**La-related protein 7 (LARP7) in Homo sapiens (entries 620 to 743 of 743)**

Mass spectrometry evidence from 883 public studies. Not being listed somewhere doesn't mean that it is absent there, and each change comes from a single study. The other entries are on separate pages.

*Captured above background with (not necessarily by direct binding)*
- AMP-Rlig1 pull-down vs bead control, unstressed cells — pull-downs with recombinant AMP-Rlig1 from lysates of human HEK293 Rlig1-knockout cells vs pull-downs with beads alone from lysates of human HEK293 Rlig1-knockout cells — 14-fold (n=3)
- K57A-Rlig1 pull-down vs bead control, unstressed cells — pull-downs with recombinant K57A-Rlig1 from lysates of human HEK293 Rlig1-knockout cells vs pull-downs with beads alone from lysates of human HEK293 Rlig1-knockout cells — 4.4-fold (n=3)
- AMP-Rlig1 pull-down vs bead control, menadione-treated cells — pull-downs with recombinant AMP-Rlig1 from lysates of human HEK293 Rlig1-knockout cells vs pull-downs with beads alone from lysates of human HEK293 Rlig1-knockout cells — 9.5-fold (n=3)
- K57A-Rlig1 pull-down vs bead control, menadione-treated cells — pull-downs with recombinant K57A-Rlig1 from lysates of human HEK293 Rlig1-knockout cells vs pull-downs with beads alone from lysates of human HEK293 Rlig1-knockout cells — 3.3-fold (n=3)
- BmTyr with Cu labeling vs untransfected — human HEK293T cells, nucleus proximity-labeling samples — 11-fold (n=3)
- H1.2 pull-down vs empty beads — Strep-Tactin pull-downs from human HEK293T cell lysate — 220-fold (n=3)
- H1.2 pull-down vs beads only — Strep-tag pull-downs from human HEK293T cell lysate with recombinant H1.2 bait vs Strep-tag pull-downs from human HEK293T cell lysate with no bait protein — 97-fold (n=3)
- organic solvent extraction followed by Ti4+-IMAC capture vs total cell lysate — human 293T cells — 29-fold (n=3)
- organic solvent extraction of cross-linked nucleic acid-protein complexes vs total cell lysate — human 293T cells — 5.1-fold (n=3)
- 3xFLAG-RRP1B pull-down vs empty FLAG vector, with non-targeting siRNA — anti-FLAG pull-downs from human HEK293T cells — quantified only in RRP1B siCTRL (n=3)
- CEP70 CC1-2 fragment pull-down vs RAF1 control pull-down — anti-FLAG pull-downs from human HEK293T cells transfected with N-terminal Strep-Flag-tagged constructs — 2.5-fold (n=6)
- FLAG-SpCas9 wild type pull-down vs FLAG empty vector — anti-FLAG pull-downs from human HEK293T cells — 2.7-fold (n=3)
- Flag-YTHDC1 pull-down vs empty vector pull-down — anti-FLAG pull-downs from human HEK293T cells — 6.1-fold (n=3)
- HA-tagged IGF2BP2 pull-down vs empty-vector control pull-down, Zika virus-infected — anti-HA pull-downs from human Huh7.5 hepatoma cells — quantified only in IGF2BP2 ZIKV (n=5)
- CEP63 pull-down vs no-antibody control, DMSO-treated — centrosome-bait immunoprecipitates from iPSC-derived human neural stem cells (day 15) — quantified only in CEP63 DMSO (n=4)
- IRF9-TurboID vs TurboID-GFP, both with IFN-α2 for 120 min — streptavidin pull-downs of biotinylated proteins from human MRC-5/hTERT lung fibroblasts expressing TurboID fusions — quantified only in IRF9 120 min (n=3)
- UVC-irradiated EdU-labelled vs non-irradiated EdU-labelled — anti-EdU/streptavidin pull-downs of repaired chromatin from hTert-immortalised human skin fibroblasts — 2.7-fold (n=3)
- Rev-FLAG-Myc pull-down vs mCherry-Nef control virus pull-down — anti-FLAG pull-downs from HIV-1 infected human SupT1 cells — 15-fold (n=3)
- CDK11 pull-down vs rabbit IgG, OTS964-treated cells — pull-downs from nuclear and chromatin lysates of human THP-1 cells — quantified only in CDK11 OTS964 (n=3)

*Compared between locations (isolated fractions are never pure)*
- nucleus vs cytosol, resting cells — Homo sapiens CD4+ T cells — 3.3-fold higher (n=3)
- cortical plate vs ventricular zone — microdissected layers of human developing neocortex — 2.6-fold lower (n=4, technical repeats)
- nucleus vs cytoplasm in mock-infected cells — Homo sapiens cultured cells — 6.2-fold higher (n=4)
- fibroblasts vs iPSCs — Homo sapiens — 1.9-fold higher (n=3)
- foreskin fibroblasts vs H9 embryonic stem cells — Homo sapiens — 1.4-fold higher (n=3)
- nuclear vs cytoplasmic fraction, mock-infected — Homo sapiens foreskin fibroblasts — 9.6-fold higher (n=3)
- HCT116 vs HCT15 cells, both with BSA vehicle — Homo sapiens — 1.5-fold higher (n=6)
- nuclear fraction vs cytoplasmic fraction — Homo sapiens HEK293F cells — 3.6-fold higher (n=4)
- microsomes vs cell lysate — human HEK293T cells expressing cleavable epitope-tagged REEP5 — 1.3-fold higher (n=3)
- microsomes vs cell lysate — human HEK293T cells expressing cleavable epitope-tagged SEC61b — 1.6-fold higher (n=3)
- HT-29 cells vs iPSCs — Homo sapiens — 2.8-fold higher (n=3)
- neurites vs somata, wild-type ZNF804A — Homo sapiens iPSC-derived cortical neurons — 1.9-fold lower (n=5)
- CD44-negative GLAST-negative oligodendrocyte-like cells vs CD44-positive GLAST-positive astrocyte-like cells — sorted cells of the IDH1-mutant astrocytoma-derived line LGG275 after growth factor withdrawal — 1.6-fold higher (n=3)
- RKO cells vs iPSCs — Homo sapiens — 2.6-fold higher (n=3)

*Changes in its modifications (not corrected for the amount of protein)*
- K431 acetylation (Q4G0J3): MS-275 (3 µM, 24 h) vs untreated — human HAP1 cells — 1.5-fold lower (n=3)
- S244 phosphorylation (Q4G0J3): cisplatin for 24 h vs untreated, V5 control cells — human OVCAR5 ovarian cancer cells — 2.4-fold lower (n=4)
- S247 phosphorylation (Q4G0J3): cisplatin for 24 h vs untreated, V5-CT45 cells — human OVCAR5 ovarian cancer cells — 2.1-fold lower (n=4)
- S249 phosphorylation (Q4G0J3): 10% serum (10 min) vs untreated — human MIA PaCa-2 cells — 7.1-fold lower (n=4)
- S254 phosphorylation (Q4G0J3): vvDD-IL2 vaccinia virus infection vs mock — human PANC-1 pancreatic carcinoma cells — 1.5-fold higher (n=4)
- S254 phosphorylation (Q4G0J3): copanlisib plus subasumstat (24 h) vs vehicle control (24 h) — human pancreatic ductal adenocarcinoma cells — 1.7-fold higher (n=3)
- S258 phosphorylation (Q4G0J3): CT45 siRNA vs control siRNA, untreated — human 59M ovarian cancer cells — 1.6-fold higher (n=4)
- S258 phosphorylation (Q4G0J3): RICTOR shRNA vs scrambled shRNA, both after ionizing irradiation — human ACHN kidney cancer cells with RICTOR shRNA vs human ACHN kidney cancer cells with scrambled shRNA — 21-fold lower (n=4)
- S258 phosphorylation (Q4G0J3): cardiac progenitor cell EVs (30 min) vs PBS — human HMEC-1 microvascular endothelial cells — 1.6-fold lower (n=3)
- S258 phosphorylation (Q4G0J3): cisplatin for 24 h vs untreated, V5 control cells — human OVCAR5 ovarian cancer cells — 3-fold higher (n=4)
- S258 phosphorylation (Q4G0J3): vvDD-IL2 vaccinia virus infection vs mock — human PANC-1 pancreatic carcinoma cells — 1.4-fold higher (n=4)
- S258 phosphorylation (Q4G0J3): USP7 inhibitor (2 h) vs untreated — human retinal pigment epithelial cells — 1.4-fold lower (n=3)
- S258 phosphorylation (Q4G0J3): USP7 inhibitor (4 h) vs untreated — human retinal pigment epithelial cells — 1.5-fold lower (n=2)
- S258 phosphorylation (Q4G0J3): DYRK1B-SFB overexpression (doxycycline, 36 h) vs DYRK1B control line — human RPE1 epithelial cells — 1.5-fold lower (n=2)
- S261 phosphorylation (Q4G0J3): cisplatin for 24 h vs untreated, V5 control cells — human OVCAR5 ovarian cancer cells — 5.1-fold higher (n=4)
- S261 phosphorylation (Q4G0J3): USP7 inhibitor (4 h) vs untreated — human retinal pigment epithelial cells — 1.3-fold lower (n=2)
- S261 phosphorylation (Q4G0J3): okadaic acid vs untreated — human retinal pigment epithelial cells — 1.4-fold lower (n=3)
- S261 phosphorylation (Q4G0J3): DYRK1B-SFB overexpression (doxycycline, 36 h) vs DYRK1B control line — human RPE1 epithelial cells — 1.3-fold lower (n=2)
- S261 phosphorylation (Q4G0J3): 4 days vs 0 min of differentiation — human pluripotent stem cells differentiating into cerebral organoids — 3.2-fold higher (n=4)
- S261 phosphorylation (Q4G0J3): 8 days vs 0 min of differentiation — human pluripotent stem cells differentiating into cerebral organoids — 3-fold higher (n=4)
- S261 phosphorylation (Q4G0J3): LB-100 (4 µM, 12 h) vs untreated — human SW-480 colorectal adenocarcinoma cells — 1.9-fold lower (n=4)
- S265 phosphorylation (Q4G0J3): USP7 inhibitor (2 h) vs untreated — human retinal pigment epithelial cells — 1.3-fold lower (n=3)
- S265 phosphorylation (Q4G0J3): USP7 inhibitor (4 h) vs untreated — human retinal pigment epithelial cells — 1.4-fold lower (n=2)
- S265 phosphorylation (Q4G0J3): 4 days vs 0 min of differentiation — human pluripotent stem cells differentiating into cerebral organoids — 3.6-fold higher (n=4)
- S265 phosphorylation (Q4G0J3): 8 days vs 0 min of differentiation — human pluripotent stem cells differentiating into cerebral organoids — 3.4-fold higher (n=4)
- S298 phosphorylation (Q4G0J3): SARS-CoV-2 infection (24 h) vs mock — human A549-ACE2 cells — 13-fold higher (n=3)
- S298 phosphorylation (Q4G0J3): 30 min anti-IgM stimulation vs unstimulated, both with DMSO solvent — human BL-2 Burkitt lymphoma cells — 3.6-fold higher (n=2)
- S298 phosphorylation (Q4G0J3): 10% serum (10 min) vs untreated — human DLD-1 cells — 1.9-fold higher (n=4)
- S298 phosphorylation (Q4G0J3): Humanin (200 nM, 12 h) vs untreated — patient-derived glioblastoma stem-like cells grown in culture — 3-fold lower (n=3)
- S298 phosphorylation (Q4G0J3): MRTX1257 (24 h) vs DMSO — human NCI-H358 lung cancer cells — 1.7-fold lower (n=4)
- S298 phosphorylation (Q4G0J3): monkeypox virus infection (12 h) vs mock — human foreskin fibroblast HFF-1 cells — 2.7-fold higher (n=5)
- S298 phosphorylation (Q4G0J3): monkeypox virus infection (24 h) vs mock — human foreskin fibroblast HFF-1 cells — 2.7-fold higher (n=5)
- S298 phosphorylation (Q4G0J3): activation for 15 min vs unstimulated — human Jurkat T cells — 4.3-fold higher (n=3)
- S298 phosphorylation (Q4G0J3): activation for 6 h vs unstimulated — human Jurkat T cells — 2.3-fold higher (n=3)
- S298 phosphorylation (Q4G0J3): vvDD-IL2 vaccinia virus infection vs mock — human PANC-1 pancreatic carcinoma cells — 1.7-fold higher (n=4)
- S298 phosphorylation (Q4G0J3): 4 days vs 0 min of differentiation — human pluripotent stem cells differentiating into cerebral organoids — 1.9-fold higher (n=4)
- S298 phosphorylation (Q4G0J3): 8 days vs 0 min of differentiation — human pluripotent stem cells differentiating into cerebral organoids — 1.8-fold higher (n=4)
- S298 phosphorylation (Q4G0J3): LB-100 (4 µM, 12 h) vs untreated — human SW-480 colorectal adenocarcinoma cells — 2-fold higher (n=4)
- S299 phosphorylation (Q4G0J3): SARS-CoV-2 infection (24 h) vs mock — human A549-ACE2 cells — 19-fold higher (n=3)
- S299 phosphorylation (Q4G0J3): 10% serum (10 min) vs untreated — human BT-474 cells — 13-fold lower (n=4)
- S299 phosphorylation (Q4G0J3): Salmonella infection (30 min) vs uninfected — human HCT116 cells — 1.9-fold higher (n=3)
- S299 phosphorylation (Q4G0J3): Salmonella infection (2 h) vs uninfected — human HCT116 cells — 1.8-fold higher (n=3)
- S299 phosphorylation (Q4G0J3): activation for 15 min vs unstimulated — human Jurkat T cells — 4.2-fold higher (n=3)
- S299 phosphorylation (Q4G0J3): z-VAD-FMK added to carfilzomib vs carfilzomib alone — human MM.1S multiple myeloma cells — 2.3-fold lower (n=3)
- S299 phosphorylation (Q4G0J3): cisplatin for 24 h vs untreated, V5 control cells — human OVCAR5 ovarian cancer cells — 2.6-fold higher (n=4)
- S299 phosphorylation (Q4G0J3): cisplatin for 24 h vs untreated, V5-CT45 cells — human OVCAR5 ovarian cancer cells — 3.8-fold higher (n=4)
- S299 phosphorylation (Q4G0J3): vvDD-IL2 vaccinia virus infection vs mock — human PANC-1 pancreatic carcinoma cells — 1.3-fold higher (n=4)
- S299 phosphorylation (Q4G0J3): differentiated adipocytes (solvent) vs preadipocytes — differentiated human SGBS adipocytes at day 12 vs human SGBS preadipocytes — quantified only in preadipocytes (n=4)
- S299 phosphorylation (Q4G0J3): SCF (8 min) vs untreated — human skin-derived mast cells cultured from skin — 11-fold higher (n=3)
- S299 phosphorylation (Q4G0J3): SCF (30 min) vs untreated — human skin-derived mast cells cultured from skin — 8.5-fold higher (n=3)
- S299 phosphorylation (Q4G0J3): SCF (8 min) vs untreated — human skin-derived mast cells cultured from foreskin tissue — 11-fold higher (n=3)
- S299 phosphorylation (Q4G0J3): SCF (30 min) vs untreated — human skin-derived mast cells cultured from foreskin tissue — 8.5-fold higher (n=3)
- S300 phosphorylation (Q4G0J3): SARS-CoV-2 infection (24 h) vs mock — human A549-ACE2 cells — 22-fold higher (n=3)
- S300 phosphorylation (Q4G0J3): 30 min anti-IgM stimulation vs unstimulated, both with DMSO solvent — human BL-2 Burkitt lymphoma cells — 2.3-fold higher (n=2)
- S300 phosphorylation (Q4G0J3): Humanin (200 nM, 12 h) vs untreated — patient-derived glioblastoma stem-like cells grown in culture — 3.3-fold lower (n=3)
- S300 phosphorylation (Q4G0J3): 10% serum (10 min) vs untreated — human HaCaT cells — 3.2-fold higher (n=4)
- S300 phosphorylation (Q4G0J3): activation for 15 min vs unstimulated — human Jurkat T cells — 4.2-fold higher (n=3)
- S300 phosphorylation (Q4G0J3): activation for 18 h vs unstimulated — human Jurkat T cells — 2.1-fold lower (n=3)
- S300 phosphorylation (Q4G0J3): FGF4 (1 h) vs untreated — human MCF-7 breast cancer cells — 3.7-fold higher (n=3)
- S300 phosphorylation (Q4G0J3): PPP1R9B knockout vs parental cells — human MDA-MB-231 breast cancer cells — 3.3-fold lower (n=3)
- S300 phosphorylation (Q4G0J3): z-VAD-FMK added to carfilzomib vs carfilzomib alone — human MM.1S multiple myeloma cells — 2.1-fold lower (n=3)
- S300 phosphorylation (Q4G0J3): vvDD-IL2 vaccinia virus infection vs mock — human PANC-1 pancreatic carcinoma cells — 1.5-fold higher (n=4)
- S300 phosphorylation (Q4G0J3): 4 days vs 0 min of differentiation — human pluripotent stem cells differentiating into cerebral organoids — 2.3-fold higher (n=4)
- S300 phosphorylation (Q4G0J3): 8 days vs 0 min of differentiation — human pluripotent stem cells differentiating into cerebral organoids — 1.9-fold higher (n=4)
- S300 phosphorylation (Q4G0J3): additional 10% serum (10 min) vs untreated — human SU-DHL-4 cells — 2.7-fold higher (n=4)
- S300 phosphorylation (Q4G0J3): LB-100 (4 µM, 12 h) vs untreated — human SW-480 colorectal adenocarcinoma cells — 3.1-fold higher (n=4)
- S305 phosphorylation (Q4G0J3): 30 min anti-IgM stimulation vs unstimulated, both with DMSO solvent — human BL-2 Burkitt lymphoma cells — 4.2-fold higher (n=2)
- S337 phosphorylation (Q4G0J3): hypoxia and glucose deprivation vs normoxia and glucose-replete — human 5637 bladder cancer cells — 3-fold higher (n=3)
- S337 phosphorylation (Q4G0J3): MRTX1257 (24 h) vs DMSO — human MIA PaCa-2 pancreatic cancer cells — 1.4-fold higher (n=4)
- S337 phosphorylation (Q4G0J3): cisplatin for 24 h vs untreated, V5 control cells — human OVCAR5 ovarian cancer cells — 1.7-fold higher (n=4)
- S337 phosphorylation (Q4G0J3): cisplatin for 24 h vs untreated, V5-CT45 cells — human OVCAR5 ovarian cancer cells — 2-fold higher (n=4)
- S337 phosphorylation (Q4G0J3): copanlisib (24 h) vs vehicle control (24 h) — human pancreatic ductal adenocarcinoma cells — 1.6-fold higher (n=3)
- S337 phosphorylation (Q4G0J3): copanlisib plus subasumstat (24 h) vs vehicle control (24 h) — human pancreatic ductal adenocarcinoma cells — 1.5-fold higher (n=3)
- S337 phosphorylation (Q4G0J3): okadaic acid vs untreated — human retinal pigment epithelial cells — 1.3-fold lower (n=3)
- S337 phosphorylation (Q4G0J3): 4 days vs 0 min of differentiation — human pluripotent stem cells differentiating into cerebral organoids — 2.2-fold higher (n=4)
- S337 phosphorylation (Q4G0J3): 8 days vs 0 min of differentiation — human pluripotent stem cells differentiating into cerebral organoids — 2.2-fold higher (n=4)
- S337 phosphorylation (Q4G0J3): MRTX1257 (24 h) vs DMSO — human SW837 colorectal cancer cells — 1.3-fold higher (n=4)
- S337 phosphorylation (Q4G0J3): MRTX1257 (72 h) vs DMSO — human SW837 colorectal cancer cells — 1.5-fold higher (n=4)
- S337 phosphorylation (Q4G0J3): hypoxia and glucose deprivation vs normoxia and glucose-replete — human T24 bladder cancer cells — 1.8-fold higher (n=3)
- S337 and/or T338 phosphorylation (Q4G0J3): overnight delay vs direct processing, both snap-frozen — mononuclear cells from acute myeloid leukemia patient blood, snap-frozen — 5.4-fold lower (n=2)
- S337 and/or T338 phosphorylation (Q4G0J3): differentiated adipocytes (solvent) vs preadipocytes — differentiated human SGBS adipocytes at day 12 vs human SGBS preadipocytes — 3.5-fold higher (n=4)
- S411 phosphorylation (Q4G0J3): 10% serum (10 min) vs untreated — human cardiac myocytes (HCM) in culture — 130-fold higher (n=4)
- S5 phosphorylation (Q4G0J3): vvDD-IL2 vaccinia virus infection vs mock — human PANC-1 pancreatic carcinoma cells — 1.4-fold higher (n=4)
- T338 phosphorylation (Q4G0J3): FGF4 (1 h) vs untreated — human MCF-7 breast cancer cells — 1.8-fold higher (n=3)
- T338 phosphorylation (Q4G0J3): cisplatin for 24 h vs untreated, V5 control cells — human OVCAR5 ovarian cancer cells — 1.7-fold higher (n=4)
- T338 phosphorylation (Q4G0J3): cisplatin for 24 h vs untreated, V5-CT45 cells — human OVCAR5 ovarian cancer cells — 2.1-fold higher (n=4)
- T338 phosphorylation (Q4G0J3): 4 days vs 0 min of differentiation — human pluripotent stem cells differentiating into cerebral organoids — 2.9-fold higher (n=4)
- T338 phosphorylation (Q4G0J3): 8 days vs 0 min of differentiation — human pluripotent stem cells differentiating into cerebral organoids — 2.8-fold higher (n=4)
- T338 phosphorylation (Q4G0J3): MRTX1257 (72 h) vs DMSO — human SW837 colorectal cancer cells — 1.6-fold higher (n=4)
- T338 phosphorylation (Q4G0J3): hypoxia and glucose deprivation vs normoxia and glucose-replete — human T24 bladder cancer cells — 1.7-fold higher (n=3)
- T344 phosphorylation (Q4G0J3): doxycycline-induced KRAS G12D vs vehicle — human iPSC-derived alveolar epithelial type 2 cells carrying doxycycline-inducible KRAS G12D — 1.5-fold higher (n=4)